Title: Cd3e, T-cell surface glycoprotein CD3 epsilon chain in Mus musculus

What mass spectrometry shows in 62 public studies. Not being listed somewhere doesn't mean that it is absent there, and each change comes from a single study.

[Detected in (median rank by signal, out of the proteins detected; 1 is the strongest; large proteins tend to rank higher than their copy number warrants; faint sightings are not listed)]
  γδT17 cells — no. 440 of 6100 (1 study)
  CD4+ T cells — no. 870 of 6100 (9 studies, middle half 810 to 1600)
  T cells — no. 830 of 5100 (4 studies, 560 to 2900)
  naive CD4+ T cells — no. 720 of 3500 (4 studies, 640 to 1000)
  thymus — no. 1200 of 7800 (3 studies, 1100 to 2400)
  cytotoxic T cells — no. 1200 of 6600 (5 studies, 990 to 1800)
  naive CD8+ T cells — no. 1000 of 4700 (2 studies, 640 to 1400)
  splenic CD4+ T cells — no. 610 of 1700 (1 study)
  CD8+ T cells — no. 1300 of 6500 (15 studies, middle half 920 to 2200)
  induced regulatory T cells — no. 1100 of 3800 (1 study)
  T-cell blasts — no. 1300 of 4100 (1 study)
  spleen T cells — no. 1200 of 3300 (1 study)
  activated T cells — no. 1200 of 2300 (1 study)
  activated splenocytes — no. 1800 of 5000 (1 study)
  Th17 cells — no. 2000 of 4600 (2 studies, 1500 to 2500)
  lymph node T cells — no. 2500 of 7000 (1 study)
  activated CD4+ T cells — no. 2200 of 4600 (2 studies, 2000 to 2300)
  spleen — no. 3900 of 8100 (5 studies, 1800 to 5000)
  Th2 cells — no. 4100 of 7200 (2 studies, 3300 to 4900)

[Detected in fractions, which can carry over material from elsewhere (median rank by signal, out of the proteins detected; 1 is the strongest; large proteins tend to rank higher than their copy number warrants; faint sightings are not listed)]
  T cells, extracellular vesicles — no. 51 of 620 (1 study)
  T-cell blasts, T-cell immunological synaptosomes — no. 140 of 3300 (1 study)
  induced regulatory T cells, cell surface — no. 120 of 2400 (1 study)
  cytotoxic T cells, extracellular vesicles — no. 160 of 1500 (1 study)
  T-cell blasts, exosomes — no. 320 of 3100 (1 study)

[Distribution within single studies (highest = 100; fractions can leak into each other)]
  thymus 100, spleen 40

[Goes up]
  spleen of C57BL/6J mice | 4 weeks vs 1 week of age | 6.8× (n=10)
  murine T cells | hypoxia vs normoxia, wild type | 1.6× (n=4)

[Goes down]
  primary CD4+ T cells from mice transduced with an empty vector | CD3/CD28 activation for 24 h vs non-stimulated, empty vector | 2.1× (n=4)
  primary CD4+ T cells from mice transduced with an empty vector | CD3/CD28 activation for 48 h vs non-stimulated, empty vector | 3.8× (n=4)
  CD8+ T cells from wild-type mice | CD3/CD28 stimulation for 48 h vs not stimulated, Foxk1 knockout | 3.5× (n=4)
  in vitro activated cytotoxic T lymphocytes from mouse, maintained in IL-2 | Usp30 knockout vs wild type, both restimulated with anti-CD3 for 4.5 h plus cycloheximide | 1.7× (n=4)
  naive CD4+ T cells purified from spleens of mice | 24 h activation with anti-CD3/CD28 vs resting, young mice | 4.2× (n=3)
  sorted male germ cells from mouse testis | zygotene vs leptotene spermatocytes | quantified only in Leptotene (n=3)
  flow-sorted splenic CD4+ T cells from Plasmodium chabaudi-infected mice at day 6 of infection | activated (CD11a-positive) vs control (CD11a-negative) CD4+ T cells, in wild-type mice | 1.8× (n=3)
  flow-sorted splenic CD4+ T cells from Plasmodium chabaudi-infected mice at day 6 of infection | activated (CD11a-positive) vs control (CD11a-negative) CD4+ T cells, in P2rx7 knockout mice | 1.6× (n=3)

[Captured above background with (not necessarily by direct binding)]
  Strep-Tactin pull-downs from short-term expanded OT-I CD8+ T cells of mice | CD3ζ-OST pull-down vs untagged control, unstimulated | 150× (n=3)
  Strep-Tactin pull-downs from short-term expanded OT-I CD8+ T cells of mice | CD3ζ-OST pull-down vs untagged control, both stimulated with N4 for 30 s | 850× (n=3)
  Strep-Tactin pull-downs from short-term expanded OT-I CD8+ T cells of mice | CD3ζ-OST pull-down vs untagged control, both stimulated with N4 for 300 s | 1400× (n=3)
  Strep-Tactin pull-downs from short-term expanded OT-I CD8+ T cells of mice | CD3ζ-OST pull-down vs untagged control, both stimulated with T4 for 30 s | 360× (n=3); this study has 3 more such comparisons
  streptavidin pull-downs of biotin-tagged proteins from OT-1 CD8+ T cells on DNA tension probe surfaces presenting pMHC N4 | lock-HRP conjugate vs unlinked lock and HRP mixture, on pMHC N4 probes | 2.9× (n=3)

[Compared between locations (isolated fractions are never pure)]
  Mus musculus T-cell blasts | TIS vs parental cell lysate | 32× higher (n=3)
  Mus musculus T-cell blasts | exosomes vs parental cell lysate | 12× higher (n=3)
  Mus musculus T-cell blasts | TIS vs parental cell lysate | 18× higher (n=3)
  Mus musculus T-cell blasts | exosomes vs parental cell lysate | 18× higher (n=3)
  Mus musculus | thymus vs spleen | 2.2× higher (n=3)

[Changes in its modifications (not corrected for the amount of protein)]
  Y170 phosphorylation (P22646): short-term expanded OT-I CD8+ T cells from mouse lymph nodes and spleens, cultured with anti-CD3/anti-CD28 and IL-2 | N4 peptide-MHC-I tetramer (30 s) vs unstimulated | 5× higher (n=3)
  Y170 phosphorylation (P22646): short-term expanded OT-I CD8+ T cells from mouse lymph nodes and spleens, cultured with anti-CD3/anti-CD28 and IL-2 | N4 peptide-MHC-I tetramer (300 s) vs unstimulated | 6.6× higher (n=3)
  Y170 phosphorylation (P22646): short-term expanded OT-I CD8+ T cells from mouse lymph nodes and spleens, cultured with anti-CD3/anti-CD28 and IL-2 | N4 peptide-MHC-I tetramer (600 s) vs unstimulated | 6.3× higher (n=3)
  Y181 phosphorylation (P22646): short-term expanded primary CD4+ T cells from mouse lymph nodes and spleen | TCR stimulation (15 s) vs unstimulated | 16× higher (n=3)
  Y181 phosphorylation (P22646): short-term expanded primary CD4+ T cells from mouse lymph nodes and spleen | TCR stimulation (30 s) vs unstimulated | 14× higher (n=3)
  Y181 phosphorylation (P22646): short-term expanded primary CD4+ T cells from mouse lymph nodes and spleen | TCR stimulation (120 s) vs unstimulated | 28× higher (n=3)
  Y181 phosphorylation (P22646): short-term expanded primary CD4+ T cells from mouse lymph nodes and spleen | TCR stimulation (300 s) vs unstimulated | 44× higher (n=3)
  Y181 phosphorylation (P22646): short-term expanded primary CD4+ T cells from mouse lymph nodes and spleen | TCR stimulation (600 s) vs unstimulated | 51× higher (n=3)
  Y181 phosphorylation (P22646): short-term expanded OT-I CD8+ T cells from mouse lymph nodes and spleens, cultured with anti-CD3/anti-CD28 and IL-2 | N4 peptide-MHC-I tetramer (30 s) vs unstimulated | 3.2× higher (n=3)
  Y181 phosphorylation (P22646): short-term expanded OT-I CD8+ T cells from mouse lymph nodes and spleens, cultured with anti-CD3/anti-CD28 and IL-2 | N4 peptide-MHC-I tetramer (300 s) vs unstimulated | 4.3× higher (n=3)
  Y181 phosphorylation (P22646): short-term expanded OT-I CD8+ T cells from mouse lymph nodes and spleens, cultured with anti-CD3/anti-CD28 and IL-2 | N4 peptide-MHC-I tetramer (600 s) vs unstimulated | 5.4× higher (n=3)